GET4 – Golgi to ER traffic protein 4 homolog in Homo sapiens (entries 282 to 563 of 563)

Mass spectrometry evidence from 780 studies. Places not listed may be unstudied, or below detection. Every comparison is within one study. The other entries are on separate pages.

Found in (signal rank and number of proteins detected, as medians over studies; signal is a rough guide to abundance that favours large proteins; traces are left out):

NCI-H1568 cells  #3200 of 7200 (1 study)
OVSAHO cells  #2600 of 5000 (1 study)
TIG-3 cells  #3100 of 6700 (1 study)
hESC-derived organoids  #3200 of 7200 (1 study)
gastric cancer cell lines  #3300 of 7500 (1 study)
dermal fibroblasts  #3000 of 6100 (4 studies, 2600 to 3500)
A375 cells  #3000 of 6200 (10 studies, middle half 2500 to 3300)
B cells  #2600 of 4900 (2 studies, 2000 to 3300)
acute myeloid leukemia cells  #2500 of 4300 (1 study)
Expi293F cells  #2200 of 3400 (1 study)
jejunal enterocytes  #3000 of 6200 (1 study)
Huh7 cells (Homo sapiens with Severe acute respiratory syndrome coronavirus 2)  #3300 of 7600 (1 study)
SK-MEL-147 cells  #3400 of 8000 (1 study)
LM3 cells  #2800 of 5300 (1 study)
colon goblet cells  #3100 of 6800 (1 study)
cardiac organoids  #2700 of 5100 (2 studies, 2300 to 3200)
cortical organoids  #2700 of 4900 (4 studies, 2000 to 3800)
giant cell tumor of bone cells  #3200 of 7000 (1 study)
1BR3-hTERT cells  #3300 of 7400 (1 study)
DAOY cells  #2900 of 5900 (2 studies, 1900 to 4000)
QBI-293 cells  #3200 of 7000 (1 study)
SNU-C5 cells  #3400 of 8000 (1 study)
1321N1 cells  #4000 of 11000 (1 study)
hepatocyte-like cells  #2200 of 3300 (1 study)
293T cells  #3300 of 7600 (1 study)
stratum corneum  #2300 of 3500 (1 study)
jejunal mucosa  #3100 of 6400 (1 study)
leukemic stem/progenitor cells  #3400 of 7800 (1 study)
frontal cortex  #2900 of 5500 (2 studies, 2500 to 3200)
iPSC-derived cardiac cells  #3200 of 6800 (1 study)
NBL-S cells  #2400 of 3900 (1 study)
AGS cells  #2800 of 5300 (3 studies, 1400 to 2900)
cholangiocytes  #3300 of 7500 (1 study)
mammary xenograft tumor (Homo sapiens with Mus musculus)  #3500 of 8100 (1 study)
sensorimotor cortex  #2200 of 3200 (1 study)
OVCAR-3 cells  #3600 of 8700 (2 studies, 2400 to 4800)
dental pulp stem cells  #2600 of 4400 (1 study)
liver metastasis  #3300 of 7000 (1 study)
glioblastoma cells  #3300 of 7200 (3 studies, 2500 to 3400)
COR-L24 cells  #3600 of 8500 (1 study)
skeletal muscle  #2700 of 4700 (3 studies, 2600 to 3100)
pancreatic islets  #3300 of 6900 (1 study)
HK-2 cells  #2700 of 4600 (2 studies, 2300 to 3000)
BxPC-3 cells  #2300 of 3300 (1 study)
OVCAR-8 cells  #3100 of 6300 (2 studies, 2300 to 4000)
colorectal tumor  #3500 of 8000 (2 studies, 3400 to 3700)
SW1990 cells  #3300 of 7000 (1 study)
skin organoid epidermis  #3300 of 7100 (1 study)
GP2d cells  #3100 of 6200 (1 study)
MCF7 and T47D cells  #3400 of 7400 (1 study)
brainstem  #2500 of 4000 (1 study)
OMM2.5 cells  #2300 of 3400 (1 study)
brain microvascular endothelial cells  #3200 of 6500 (2 studies, 2300 to 4200)
iPSC-derived microglia  #3300 of 6700 (2 studies, 2500 to 4100)
U937 cells  #2900 of 5400 (4 studies, 2000 to 3400)
CD8+ CAR-T cells  #3200 of 6400 (1 study)
keratinocytes  #2500 of 4000 (3 studies, 2400 to 3400)
NT2-D1 cells  #2800 of 4800 (1 study)
OV81.2 cells  #3400 of 7200 (1 study)
CD4+ CAR-T cells  #2900 of 5100 (1 study)
pancreatic duct-like organoids  #2900 of 5200 (2 studies, 2400 to 3400)
colon cancer cells  #3200 of 6100 (1 study)
hTERT RPE-1 cells  #3600 of 7800 (2 studies, 3500 to 3600)
THP-1 cells  #3200 of 6200 (6 studies, 2800 to 4700)
NIH:OVCAR-3 cells  #2800 of 4900 (1 study)
foreskin fibroblasts  #3500 of 7200 (1 study)
H4 cells  #2900 of 5100 (1 study)
Caco-2 cells (Homo sapiens with Severe acute respiratory syndrome coronavirus 2)  #2900 of 5200 (3 studies, 2900 to 3000)
H9 embryonic stem cells  #2800 of 4600 (1 study)
THP-1 macrophages  #3000 of 5500 (7 studies, 1600 to 4200)
iPSC-derived cardiomyocytes  #3200 of 6200 (3 studies, 3200 to 3500)
Huh7 cells (Homo sapiens with SARS coronavirus)  #3300 of 6500 (1 study)
IMR-90 cells  #3500 of 7500 (1 study)
SK-MEL-28 cells  #4300 of 11000 (1 study)
cerebral cortex  #3100 of 5500 (2 studies, 2700 to 3400)
U-87 MG cells  #3500 of 7400 (3 studies, 1400 to 3600)
TEX cells  #3400 of 6800 (1 study)
A549-hACE2 cells (Homo sapiens with Severe acute respiratory syndrome coronavirus 2)  #3400 of 6700 (1 study)
A549-hACE2 cells  #3400 of 6700 (1 study)
ovarian carcinoma  #2700 of 4400 (1 study)
kidney cortex  #3300 of 6200 (1 study)
medulloblastoma tumor  #3800 of 8300 (1 study)
dermal lymphatic endothelial cells  #2800 of 4600 (1 study)
luminal progenitor cells  #3200 of 5800 (1 study)
NB4 cells  #2600 of 3800 (1 study)
SW480 and SW620 cells  #2500 of 3700 (1 study)
DU145 cells  #3300 of 6200 (2 studies, 2500 to 4100)
SKOV3-IP1 cells  #3300 of 6300 (1 study)
monocyte-derived mature dendritic cells (Homo sapiens with Human alphaherpesvirus 1)  #2600 of 3900 (1 study)
nasal epithelium ALI culture (Homo sapiens with Severe acute respiratory syndrome coronavirus 2)  #2800 of 4300 (1 study)
A549-ACE2 cells  #3200 of 5700 (3 studies, 3100 to 3800)
H441 cells  #3700 of 7700 (2 studies, 3200 to 4200)
colorectal cancer organoids  #3400 of 6300 (2 studies, 2400 to 4300)
stem cell-derived cerebral organoids  #3200 of 5600 (1 study)
A-498 cells  #3100 of 5300 (2 studies, 2200 to 3900)
nasal epithelium ALI culture  #2800 of 4300 (1 study)
medulloblastoma  #3700 of 7700 (2 studies, 3700 to 3800)
EBC-1 cells  #3600 of 7100 (1 study)
SK-N-BE(2) cells (Homo sapiens with Human alphaherpesvirus 3)  #3200 of 5600 (1 study)
diffuse intrinsic pontine glioma cells  #2800 of 4100 (1 study)
NCI-H23 cells  #3400 of 6100 (2 studies, 2000 to 4700)
A549-ACE2 cells (Homo sapiens with Severe acute respiratory syndrome coronavirus 2)  #3100 of 5200 (3 studies, 3100 to 3200)
peripheral blood mononuclear cells  #3500 of 6500 (2 studies, 3400 to 3600)
iPSC-derived macrophages  #3200 of 5300 (3 studies, 2500 to 4100)
organotypic epidermis  #3600 of 6700 (1 study)
liver spheroids  #3400 of 5900 (1 study)
KM12SM cells  #3600 of 6700 (1 study)
patient-derived tumoroids  #3600 of 6600 (1 study)
KM12C cells  #3600 of 6800 (1 study)
HEK293T cells (Homo sapiens with Severe acute respiratory syndrome coronavirus 2)  #3200 of 5200 (1 study)
pancreatic stellate cells  #2900 of 4200 (1 study)
hepatocytes  #3200 of 5200 (1 study)
blood neutrophils  #3100 of 4800 (2 studies, 2900 to 3200)
intestinal epithelial cell monolayers  #3300 of 5500 (1 study)
Ramos cells  #3600 of 6700 (2 studies, 3300 to 4000)
exocrine pancreas  #3400 of 5800 (2 studies)
HaCaT cells (Homo sapiens with Human alphaherpesvirus 1)  #3600 of 6600 (1 study)
breast  #3600 of 6600 (2 studies, 3500 to 3700)
pancreas  #3500 of 6300 (2 studies, 3500 to 3600)
ERα-CALUX cells  #3100 of 4700 (1 study)
cultured breast cell line  #3700 of 6900 (1 study)
LM2 cells  #3900 of 7400 (1 study)
HBEC3-KT cells  #3100 of 4600 (1 study)
NALM-6 cells  #4100 of 8100 (1 study)
Huh7 xenograft tumor (Homo sapiens with Mus musculus)  #3000 of 4400 (1 study)
hepatic stellate cells  #3600 of 6400 (1 study)
prostate cancer organoids  #3800 of 7100 (1 study)
U1 cells (Homo sapiens with Human immunodeficiency virus 1)  #3700 of 6400 (1 study)
pancreatic tumor  #4100 of 8200 (2 studies, 4100 to 4200)
pelvis  #3400 of 5400 (1 study)
enteroids  #3600 of 6300 (1 study)
brain  #3500 of 5700 (2 studies, 3300 to 3700)
LS180 cells  #4800 of 11000 (1 study)
HPNE cells  #3300 of 4900 (1 study)
tonsil  #3300 of 5000 (1 study)
CD4+ T cells  #4100 of 7700 (2 studies, 3700 to 4500)
NCI-H929 cells  #4300 of 8500 (1 study)
tumor pericytes  #3500 of 5600 (1 study)
HFF-1 cells (Homo sapiens with Human betaherpesvirus 5)  #3300 of 5100 (1 study)
SK-MEL-239 cells  #3200 of 4700 (1 study)
CD4+CCR6+ T cells  #3300 of 5000 (1 study)
brain organoids (Homo sapiens with Oropouche virus)  #3400 of 5200 (1 study)
mobilized peripheral blood CD34+ cells  #4300 of 8300 (1 study)
induced neurons  #4100 of 7600 (3 studies, 3700 to 4900)
midbrain organoids  #3700 of 6300 (1 study)
lentoid bodies  #4400 of 8700 (1 study)
pancreatic neuroendocrine neoplasm  #4000 of 7000 (1 study)
iPSC-derived astrocytes (Homo sapiens with JC polyomavirus)  #4100 of 7600 (1 study)
DKFZ-BT66 cells  #3600 of 5700 (1 study)
iPSC-derived astrocytes  #4000 of 6900 (3 studies, 2900 to 4200)
Huh7 cells (Homo sapiens with MERS coronavirus)  #4000 of 6900 (1 study)
Ewing sarcoma xenograft tumors (Homo sapiens with Mus musculus)  #3600 of 5600 (1 study)
iPSC-derived endothelial cells  #4000 of 6700 (1 study)
RCC4 cells  #3800 of 6300 (1 study)
THP-1 cells (Homo sapiens with Semliki Forest virus)  #3400 of 4900 (1 study)
BJ-5ta cells  #3900 of 6400 (1 study)
THP-1 macrophages (Homo sapiens with Vaccinia virus)  #4200 of 7200 (1 study)
lung adenocarcinoma cells  #4100 of 7100 (2 studies, 2900 to 5300)
bone marrow mesenchymal stromal cells  #3800 of 5800 (1 study)
right atrium  #3600 of 5200 (1 study)
VCaP cells  #3900 of 6300 (2 studies, 3800 to 4100)
bronchial epithelial cells (Homo sapiens with Severe acute respiratory syndrome coronavirus 2)  #3600 of 5400 (1 study)
synovial fibroblasts  #3900 of 6000 (1 study)
AMO-1 cells  #3600 of 5300 (1 study)
exocrine pancreas parenchyma  #3900 of 5900 (1 study)
liver  #3800 of 5700 (6 studies, 3300 to 4900)
bone marrow plasma cells  #3900 of 5900 (1 study)
bronchial epithelial cells (Homo sapiens with Severe acute respiratory syndrome-related coronavirus)  #3800 of 5400 (1 study)
iPSC-derived myoblasts  #3900 of 5700 (1 study)
skin tumor  #4100 of 6500 (1 study)
ARPE-19 cells  #4100 of 6600 (2 studies, 2700 to 5600)
SET-2 cells  #3900 of 5900 (1 study)
hippocampal graft (Homo sapiens with Mus musculus)  #4500 of 7600 (1 study)
head and neck squamous cell carcinoma tumor  #4900 of 9200 (1 study)
kidney tubular epithelial cells  #5000 of 9200 (1 study)
bronchial epithelial cells  #3800 of 5500 (1 study)
RC-K8 cells  #4600 of 7800 (1 study)
cancer-associated fibroblasts  #4200 of 6700 (2 studies, 3900 to 4600)
UT-7 cells  #4000 of 5900 (1 study)
A549-ACE2 cells (Homo sapiens with Severe acute respiratory syndrome-related coronavirus)  #3900 of 5700 (1 study)
tumor  #4200 of 6200 (1 study)
Mono-Mac-6 cells  #4100 of 6000 (1 study)
LPS141 cells  #4300 of 6600 (1 study)
SEM cells  #4800 of 8100 (1 study)
fibroblasts (Homo sapiens with human cytomegalovirus)  #4400 of 6600 (1 study)
Kasumi-1 cells  #4100 of 5900 (1 study)
OV231 cells  #4600 of 7200 (1 study)
T-ALL cells  #4700 of 7500 (1 study)
thoracic aorta  #4600 of 6800 (1 study)
PSN1 cells  #5300 of 8900 (1 study)
metastatic pancreatic ductal adenocarcinoma tumor  #4800 of 7000 (1 study)
renal proximal tubular epithelial cells  #5000 of 7500 (1 study)
LS1034 cells  #5100 of 7900 (1 study)
HFFF-TERT fibroblasts (Homo sapiens with human cytomegalovirus)  #4900 of 7300 (1 study)
D283 Med cells  #5800 of 9600 (1 study)
renal proximal tubular epithelial cells (Homo sapiens with BK polyomavirus)  #5200 of 7500 (1 study)

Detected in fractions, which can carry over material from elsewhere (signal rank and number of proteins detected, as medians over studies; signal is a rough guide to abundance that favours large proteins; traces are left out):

neuroblastoma xenograft, plasma membrane  #1000 of 4000 (1 study)
foreskin fibroblasts, cytoplasm  #1300 of 5900 (1 study)
naive pluripotent stem cells, chromatin  #1500 of 5600 (1 study)
HEK293F cells, cytoplasm  #1700 of 5700 (1 study)

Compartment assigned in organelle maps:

cytosol  U2OS cells, NCI-H1568 cells, NCI-H1975 cells, NCI-H2009 cells, NCI-H727 cells, SGBS preadipocytes, iPSC-CMs, A549 cells

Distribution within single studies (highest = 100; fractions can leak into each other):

SK-MEL-3 cells 100, SK-MEL-1 cells 79, G-361 cells 55, SH-4 cells 44, down to A375 cells 39
PEER cells 100, TANOUE cells 81, BE-13 cells 78, A3 cells 70, down to SEM cells 36
Hep3B cells 100, HuH-6 cells 78, PH5CH hepatocytes 71, SNU-182 cells 66, down to Huh7 cells 47
MCF7 cells 100, SK-MEL-2 cells 51, A431 cells 47, BLM cells 41, down to SK-MEL-147 cells 29
PANC-1 cells 100, AsPC-1 cells 98, HPAC cells 93, Panc 10.05 cells 83, down to SW1990 cells 50
PH5CM-LTb1 cells 100, Hep3B cells 88, PH5CH-LTm cells 83, Huh-6 cells 69, down to Huh7 cells 41
JHOC-5 cells 100, IGROV1 cells 94, KURAMOCHI cells 85, ES-2 cells 82, down to SK-OV-3 cells 40
fractions of neural stem cells: cytosol 100, whole 86, nucleus 26

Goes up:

adrenocortical tumour vs normal adrenal tissue — adrenal gland tissue from children — 1.6-fold (n=32)
BT-549 triple-negative breast cancer cells vs non-tumorigenic MCF-10A cells — human BT-549 breast cancer cells vs human MCF-10A breast epithelial cells — 4-fold (n=9)
FBL knockdown vs scrambled control, 96 h — cultured human cells — 1.3-fold (n=3)
auxin-induced UPF1 depletion (24 h) vs DMSO — human HCT116 cells with auxin-inducible degron-tagged UPF1 — 1.6-fold (n=4)
heat shock vs control — crude chromatin fraction of human HEK293 cells — 3.3-fold (n=3)
heat shock followed by recovery vs control — crude chromatin fraction of human HEK293 cells — 1.7-fold (n=3)
elesclomol with CuCl2 vs vehicle (DMSO) — human HT-1080 fibrosarcoma cells — 1.3-fold (n=3)
day 60 vs day 5 of maturation, cTnC D65A mutant — human iPSC-derived cardiomyocytes — 3.2-fold (n=3)
differentiation day 3 (72 h) vs proliferating myoblasts (day -1) — immortalized human KM155C25 skeletal muscle satellite cells — 1.5-fold (n=3)
differentiation day 4 (96 h) vs proliferating myoblasts (day -1) — immortalized human KM155C25 skeletal muscle satellite cells — 1.6-fold (n=3)
hepatocellular carcinoma tumor vs adjacent non-tumor tissue — liver tissue from patients with hepatocellular carcinoma — 1.8-fold (n=124)
PMA vs untreated — human MO3.13 oligodendroglial cell line — 1.9-fold (n=3)
day 10 vs day 1 of differentiation, with IGF1 — primary human myotubes differentiated in culture from skeletal muscle myoblasts in serum-free medium — 1.8-fold (n=4)
BCL2 inhibitor (72 h) vs DMSO — human high-grade serous ovarian cancer cells — 1.6-fold (n=3)
2 days after wounding vs 1 day after wounding — full-thickness skin biopsies from leg wounds of healthy older adults — 1.5-fold (n=14)
Semliki Forest virus infection vs mock — human THP-1 cells — 1.8-fold (n=4)
etoposide-resistant WERI-ETOR vs parental WERI-RB1 — human WERI-RB1 retinoblastoma cells — 2-fold (n=5)

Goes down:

PR8 virus with NS1 F103/M106 infection vs mock — human A549 cells — 1.6-fold (n=6)
bone marrow (immature) reticulocytes vs circulating reticulocytes — human bone marrow reticulocytes vs human circulating reticulocytes isolated from peripheral blood — 1.8-fold (n=4)
CSC-enriched spheroids in serum-free 3D culture vs adherent parental cells in serum-containing medium — human HCT116 colorectal cancer cells — 17-fold (n=3)
MG132 vs untreated, in wild type — cytosolic fraction of human HEK293 cells — 1.6-fold (n=3)
MG132 vs untreated, in Tim8b knockout — cytosolic fraction of human HEK293 cells — 1.8-fold (n=3)
MG132 vs DMSO in complete medium — human HEK293T cells — 1.8-fold (n=4)
MLN4924 vs DMSO in complete medium — human HEK293T cells — 1.7-fold (n=4)
day 12 of HC3X differentiation vs day 0 undifferentiated — human induced pluripotent stem cells undergoing hepatogenic differentiation — 2-fold (n=4)
day 20 of HC3X differentiation vs day 0 undifferentiated — human induced pluripotent stem cells undergoing hepatogenic differentiation — 2.5-fold (n=4)
50 µM mitragynine (24 h) vs DMSO vehicle — human HT-29 colorectal adenocarcinoma cells — 1.6-fold (n=5)
day 7 of differentiation vs day 0 iPSCs — human Ff-I01 iPSCs differentiated into hepatocyte-like cells in 2D culture — 1.3-fold (n=3)
day 11 of differentiation vs day 0 iPSCs — human Ff-I01 iPSCs differentiated into hepatocyte-like cells in 2D culture — 1.4-fold (n=3)
day 13 of differentiation vs day 0 iPSCs — human Ff-I01 iPSCs differentiated into hepatocyte-like cells in 2D culture — 1.5-fold (n=3)
day 17 of differentiation vs day 0 iPSCs — human Ff-I01 iPSCs differentiated into hepatocyte-like cells in 2D culture — 2.1-fold (n=2)
day 59 duct-like organoids vs day 13 pancreatic progenitors — pancreatic cells differentiated in vitro from human embryonic stem cell line HUES8 — 1.3-fold (n=3)
SW620 vs SW480 cells — human SW620 colorectal adenocarcinoma cells vs human SW480 colorectal adenocarcinoma cells — 1.4-fold (n=3)

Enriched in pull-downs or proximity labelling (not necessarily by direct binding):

FLAG-SPSB1 pull-down vs empty vector pull-down — anti-FLAG pull-downs from human 293FT cells — quantified only in SPSB1 bait (n=4)
3xFLAG-AMBRA1 pull-down vs 3xFLAG alone — anti-FLAG pull-downs from human BT-16 atypical teratoid rhabdoid tumor cells — 2.4-fold (n=5)
StcE E447D pull-down vs unenriched lysate — StcE E447D mucin pull-downs from human Capan-2 pancreatic cancer cell lysate vs human Capan-2 pancreatic cancer cell lysate — 1300-fold (n=3)
TXNDC15-GFP pull-down vs control IP — GFP pull-downs from human cultured epithelial cells — 6.2-fold (n=2)
ubiquitin bait vs empty beads — affinity enrichments from human HEK293 cell extracts — 42-fold (n=3)
pS65-ubiquitin bait vs empty beads — affinity enrichments from human HEK293 cell extracts — 26-fold (n=3)
non-hydrolyzable pS65-ubiquitin bait vs empty beads — affinity enrichments from human HEK293 cell extracts — 37-fold (n=3)
APEX2-ULK1 vs APEX2 alone, both with non-targeting siRNA — APEX2 proximity-labelling streptavidin pull-downs from human HEK293 Flp-In T-REx cells — 3.3-fold (n=3)
APEX2-ULK1 vs APEX2 alone, both with FIP200 siRNA — APEX2 proximity-labelling streptavidin pull-downs from human HEK293 Flp-In T-REx cells — 2.6-fold (n=3)
GFP-MGF360-21R pull-down vs GFP alone — anti-GFP pull-downs from human HEK293 cells infected with ASFV — 3-fold (n=3)
MAGOH-Δ37 pull-down vs anti-FLAG control — anti-FLAG pull-downs from human HEK-293 cells — quantified only in MAGOH-Δ37 (n=3)
ubiquitin pull-down vs empty beads — Strep-Tactin pull-downs from human HEK293T cell lysate — 5200-fold (n=3)
PLD3-FLAG pull-down vs untagged PLD3 control — anti-FLAG pull-downs from human HEK293T cells co-expressing PLD3 and FICD — quantified only in PLD3-FLAG bait (n=3)
split TurboID tau repeat domain proximity labeling vs mock transfection — streptavidin pull-downs of biotinylated proteins from human HEK293T cells — quantified only in split TurboID TauRD (n=6)
EMC1-myc (Bpa variants) pull-down vs empty vector control — anti-myc pull-downs from human HEK293T cells — 5.7-fold (n=4)
Flag-p62 pull-down vs empty vector pull-down — anti-Flag pull-downs from human HEK293T cells — quantified only in Flag-p62 (n=3)
TOMM22-FLAG pull-down vs empty vector pull-down — anti-FLAG pull-downs from mitochondria of human HEK293T cells — 6.8-fold (n=4)
BBS4-GFP pull-down vs GFP alone — anti-GFP pull-downs from human HEK293T cells transfected with GFP constructs — quantified only in BBS4 bait (n=4)
BBS6-GFP pull-down vs GFP alone — anti-GFP pull-downs from human HEK293T cells transfected with GFP constructs — quantified only in BBS6 bait (n=4)
wild-type SGTA-BioID2 vs Myc-BioID2 — streptavidin pull-downs of biotinylated proteins from SGTA-knockout human HepG2 cells expressing BioID2 fusions — quantified only in SGTA wild-type (n=3)
HBc-HA pull-down vs empty vector control pull-down — anti-HA pull-downs from human HepG2-NTCP cells transfected with empty vector or HA-tagged hepatitis B virus core protein — quantified only in HBc-HA (n=3)
ERα pull-down vs IgG, both DMSO-treated — RIME pull-downs from human MCF-7 cells — 11-fold (n=4)
ERα pull-down vs IgG, both dTRIM24-treated — RIME pull-downs from human MCF-7 cells — 11-fold (n=4)
anti-ER pull-down vs rabbit IgG, both DMSO-treated — RIME pull-downs from human MCF7 cells — 9.7-fold (n=4)
anti-ER pull-down vs rabbit IgG, both Nutlin-treated — RIME pull-downs from human MCF7 cells — 12-fold (n=4)
GFP-WDR34 full-length pull-down vs GFP alone — anti-GFP pull-downs from human hTERT-RPE1 WDR34-knockout cells stably expressing GFP-tagged proteins — 3.9-fold (n=2)
GFP-WDR34 wild type pull-down vs GFP alone — GFP-Trap pull-downs from human RPE1 WDR34 knockout cells stably expressing GFP-tagged proteins — 3.6-fold (n=2)
Env BioID vs negative control — BioID proximity-labelled proteins from human T-REx HEK293 cells — 6.6-fold (n=4)
NS2B BioID vs negative control — BioID proximity-labelled proteins from human T-REx HEK293 cells — 11-fold (n=4)
NS4A BioID vs negative control — BioID proximity-labelled proteins from human T-REx HEK293 cells — 12-fold (n=4)
PreM/M BioID vs negative control — BioID proximity-labelled proteins from human T-REx HEK293 cells — 21-fold (n=3)

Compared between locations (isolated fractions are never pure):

cancer-associated fibroblasts vs cancer cell lines — Homo sapiens — 2.1-fold lower (n=3)
nucleus vs cytosol, resting cells — Homo sapiens CD4+ T cells — 3.4-fold lower (n=3)
membrane/organelle fraction vs cytosol, resting cells — Homo sapiens CD4+ T cells — 2.3-fold lower (n=3)
fibroblasts vs iPSCs — Homo sapiens — 1.4-fold lower (n=3)
nuclear vs cytoplasmic fraction, mock-infected — Homo sapiens foreskin fibroblasts — 1.6-fold lower (n=3)
nuclear fraction vs cytoplasmic fraction — Homo sapiens HEK293F cells — 2.4-fold lower (n=4)
HepG2 cells vs PH5CH hepatocytes — Homo sapiens — 1.5-fold lower (n=3)
nucleus vs whole cell input — human neural stem cells — 3.1-fold lower (n=4)
nucleus vs cytosol — human neural stem cells — 3.7-fold lower (n=4)